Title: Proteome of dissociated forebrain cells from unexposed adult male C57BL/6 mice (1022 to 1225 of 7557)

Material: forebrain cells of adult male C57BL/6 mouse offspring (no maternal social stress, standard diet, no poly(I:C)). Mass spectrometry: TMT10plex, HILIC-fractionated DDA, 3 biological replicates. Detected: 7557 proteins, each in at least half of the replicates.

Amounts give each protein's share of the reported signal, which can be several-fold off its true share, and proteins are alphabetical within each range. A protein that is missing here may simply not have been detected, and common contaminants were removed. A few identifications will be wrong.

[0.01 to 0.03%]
Symbol,Protein
Abce1,ATP-binding cassette sub-family E member 1
Abcg2,Broad substrate specificity ATP-binding cassette transporter ABCG2
Abhd12,Lysophosphatidylserine lipase ABHD12
Acadsb,"Short/branched chain specific acyl-CoA dehydrogenase, mitochondrial"
Acbd3,Golgi resident protein GCP60
Acox1,Peroxisomal acyl-coenzyme A oxidase 1
Actr1b,Beta-centractin
Adss2,Adenylosuccinate synthetase isozyme 2
Akr1b10,aldose reductase
Anxa11,Annexin A11
Anxa7,Annexin A7
Arhgap5,Rho GTPase-activating protein 5
Arhgef12,Rho guanine nucleotide exchange factor 12
Arhgef2,Rho guanine nucleotide exchange factor 2
Arid1a,AT-rich interactive domain-containing protein 1A
Atad3a,ATPase family AAA domain-containing protein 3A
Atp11c,Phospholipid-transporting ATPase 11C
Atp2a3,Sarcoplasmic/endoplasmic reticulum calcium ATPase 3
Atp5mk,"ATP synthase F(0) complex subunit k, mitochondrial"
Atp5pf,"ATP synthase peripheral stalk subunit F6, mitochondrial"
Auh,"Methylglutaconyl-CoA hydratase, mitochondrial"
Baz1b,Tyrosine-protein kinase BAZ1B
Bclaf1,Bcl-2-associated transcription factor 1
Blmh,Bleomycin hydrolase
Cad,Multifunctional protein CAD
Camk2d,Calcium/calmodulin-dependent protein kinase type II subunit delta
Cap2,Adenylyl cyclase-associated protein 2
Cd9,CD9 antigen
Cdh5,Cadherin-5
Cend1,Cell cycle exit and neuronal differentiation protein 1
Cenpv,Centromere protein V
Clint1,Clathrin interactor 1
Clip2,CAP-Gly domain-containing linker protein 2
Clu,Clusterin
Cnn3,Calponin-3
Cnot1,CCR4-NOT transcription complex subunit 1
Copg2,Coatomer subunit gamma-2
Coro1c,Coronin-1C
Coro7,Coronin-7
Cox6b1,Cytochrome c oxidase subunit 6B1
Cpne3,Copine-3
Crat,Carnitine O-acetyltransferase
Cstb,Cystatin-B
Cul1,Cullin-1
Cul2,Cullin-2
Cyb5r1,NADH-cytochrome b5 reductase 1
Cyp2d22,Cytochrome P450
Diaph1,Protein diaphanous homolog 1
Dip2b,Disco-interacting protein 2 homolog B
Dnaja1,DnaJ homolog subfamily A member 1
Dnaja4,DnaJ homolog subfamily A member 4
Dnajb11,DnaJ homolog subfamily B member 11
Dnm3,Dynamin-3
Dock7,Dedicator of cytokinesis protein 7
Dpysl5,Dihydropyrimidinase-related protein 5
Ech1,"Delta(3,5)-Delta(2,4)-dienoyl-CoA isomerase, mitochondrial"
Echdc1,Ethylmalonyl-CoA decarboxylase
Echs1,"Enoyl-CoA hydratase, mitochondrial"
Eef1b,Elongation factor 1-beta
Eif4g3,Eukaryotic translation initiation factor 4 gamma 3
Eif5b,Eukaryotic translation initiation factor 5B
Entpd1,Ectonucleoside triphosphate diphosphohydrolase 1
Ephx2,Bifunctional epoxide hydrolase 2
Erc1,ELKS/Rab6-interacting/CAST family member 1
Fabp3,"Fatty acid-binding protein, heart"
Fabp5,Fatty acid-binding protein 5
Fhl1,Four and a half LIM domains protein 1
Fnbp1,Formin-binding protein 1
Fus,RNA-binding protein FUS
Fxr1,RNA-binding protein FXR1
Gbp9,Guanylate-binding protein 9
Gclc,Glutamate--cysteine ligase catalytic subunit
Gclm,Glutamate--cysteine ligase regulatory subunit
Gldc,"Glycine dehydrogenase (decarboxylating), mitochondrial"
Glg1,Golgi apparatus protein 1
Glyr1,Cytokine-like nuclear factor N-PAC
Gmps,GMP synthase [glutamine-hydrolyzing]
Gpx1,Glutathione peroxidase 1
Gripap1,GRIP1-associated protein 1
Gsr,"Glutathione reductase, mitochondrial"
Gstk1,Glutathione S-transferase kappa 1
Gys1,"Glycogen [starch] synthase, muscle"
H1-1,Histone H1.1
Hars1,"Histidine--tRNA ligase, cytoplasmic"
Hdhd2,Haloacid dehalogenase-like hydrolase domain-containing protein 2
Hgs,Hepatocyte growth factor-regulated tyrosine kinase substrate
Hip1r,Huntingtin-interacting protein 1-related protein
Hmgb2,High mobility group protein B2
Hras,GTPase HRas
Hsd17b12,Very-long-chain 3-oxoacyl-CoA reductase
Hspb1,Heat shock protein beta-1
Ipo7,Importin-7
Iqgap2,Ras GTPase-activating-like protein IQGAP2
Isyna1,Inositol-3-phosphate synthase 1
Itgav,Integrin alpha-V
Jcad,Junctional cadherin 5-associated protein
Lama1,Laminin subunit alpha-1
Lman1,Protein ERGIC-53
Lmo7,LIM domain only 7
Lpcat2,Lysophosphatidylcholine acyltransferase 2
Lrba,Lipopolysaccharide-responsive and beige-like anchor protein
Map2k2,Dual specificity mitogen-activated protein kinase kinase 2
Mapk1,Mitogen-activated protein kinase 1
Mapre2,Microtubule-associated protein RP/EB family member 2
Mccc1,"Methylcrotonoyl-CoA carboxylase subunit alpha, mitochondrial"
Mobp,Myelin-associated oligodendrocyte basic protein
Mon2,Protein MON2 homolog
Mpdz,Multiple PDZ domain protein
Mprip,Myosin phosphatase Rho-interacting protein
Mta2,Metastasis-associated protein MTA2
Mtpn,Myotrophin
Mydgf,Myeloid-derived growth factor
Naa15,"N-alpha-acetyltransferase 15, NatA auxiliary subunit"
Napa,Alpha-soluble NSF attachment protein
Napb,Beta-soluble NSF attachment protein
Napg,Gamma-soluble NSF attachment protein
Nars1,"Asparagine--tRNA ligase, cytoplasmic"
Ncdn,Neurochondrin
Ndufa8,NADH dehydrogenase [ubiquinone] 1 alpha subcomplex subunit 8
Ndufb5,"NADH dehydrogenase [ubiquinone] 1 beta subcomplex subunit 5, mitochondrial"
Ndufs8,"NADH dehydrogenase [ubiquinone] iron-sulfur protein 8, mitochondrial"
Nipbl,Nipped-B-like protein
Nipsnap1,Protein NipSnap homolog 1
Nipsnap2,Protein NipSnap homolog 2
Nup155,Nuclear pore complex protein Nup155
Nup54,Nuclear pore complex protein Nup54
Osbp,Oxysterol-binding protein 1
Otub1,Ubiquitin thioesterase OTUB1
Pacsin2,Protein kinase C and casein kinase substrate in neurons protein 2
Palm,Paralemmin-1
Papss1,Bifunctional 3'-phosphoadenosine 5'-phosphosulfate synthase 1
Pdcd6,Programmed cell death protein 6
Pde2a,"cGMP-dependent 3',5'-cyclic phosphodiesterase"
Pdhx,"Pyruvate dehydrogenase protein X component, mitochondrial"
Pdxk,Pyridoxal kinase
Plcg1,"1-phosphatidylinositol 4,5-bisphosphate phosphodiesterase gamma-1"
Plxnb2,Plexin-B2
Pon2,Serum paraoxonase/arylesterase 2
Ppp1r21,Protein phosphatase 1 regulatory subunit 21
Ppt1,Palmitoyl-protein thioesterase 1
Prkar1a,cAMP-dependent protein kinase type I-alpha regulatory subunit
Prkcg,Protein kinase C gamma type
Prpf19,Pre-mRNA-processing factor 19
Psma3,Proteasome subunit alpha type-3
Psma6,Proteasome subunit alpha type-6
Psmb3,Proteasome subunit beta type-3
Psmb6,Proteasome subunit beta type-6
Psmc4,26S proteasome regulatory subunit 6B
Psmd11,26S proteasome non-ATPase regulatory subunit 11
Psmd13,26S proteasome non-ATPase regulatory subunit 13
Psmd6,26S proteasome non-ATPase regulatory subunit 6
Ptpn23,Tyrosine-protein phosphatase non-receptor type 23
Qars1,Glutamine--tRNA ligase
Rad23b,UV excision repair protein RAD23 homolog B
Ralgapa1,Ral GTPase-activating protein subunit alpha-1
Rbm14,RNA-binding protein 14
Rcc2,Protein RCC2
Rnf213,E3 ubiquitin-protein ligase RNF213
Rpl23,Large ribosomal subunit protein uL14
Rpl34,Large ribosomal subunit protein eL34
Rps12,Small ribosomal subunit protein eS12
Rps25,Small ribosomal subunit protein eS25
Sart3,"Spliceosome associated factor 3, U4/U6 recycling protein"
Sccpdh,Saccharopine dehydrogenase-like oxidoreductase
Scg2,Secretogranin-2
Scrn1,Secernin-1
Serpinb9,Leukocyte elastase inhibitor
Sfxn3,Sideroflexin-3
Sh3bgrl,Adapter Sh3bgrl
Sh3glb1,Endophilin-B1
Slc1a3,Excitatory amino acid transporter 1
Slc25a1,"Tricarboxylate transport protein, mitochondrial"
Slc25a18,Mitochondrial glutamate carrier 2
Sltm,SAFB-like transcription modulator
Snx27,Sorting nexin-27
Snx5,Sorting nexin-5
Snx6,Sorting nexin-6
Sparcl1,SPARC-like protein 1
Srp54,Signal recognition particle subunit SRP54
Srp68,Signal recognition particle subunit SRP68
Stam,Signal transducing adapter molecule 1
Stat1,Signal transducer and activator of transcription 1
Stxbp3,Syntaxin-binding protein 3
Sugt1,Protein SGT1 homolog
Sun2,SUN domain-containing protein 2
Supt5h,Transcription elongation factor SPT5
Supt6h,Transcription elongation factor SPT6
Tardbp,TAR DNA-binding protein 43
Tcea1,Transcription elongation factor A protein 1
Tcerg1,Transcription elongation regulator 1
Thoc2,THO complex subunit 2
Thumpd1,THUMP domain-containing protein 1
Timm44,Mitochondrial import inner membrane translocase subunit TIM44
Tmt1a,Thiol methyltransferase 1A1
Tpt1,Translationally-controlled tumor protein
Trip11,Thyroid hormone receptor interactor 11
Txndc5,Thioredoxin domain-containing protein 5
U2af2,Splicing factor U2AF 65 kDa subunit
Washc2,WASH complex subunit 2
Wnk1,Serine/threonine-protein kinase WNK1
Xpnpep1,Xaa-Pro aminopeptidase 1
Ykt6,Synaptobrevin homolog YKT6
Zmpste24,CAAX prenyl protease 1 homolog
Znf638,Zinc finger protein 638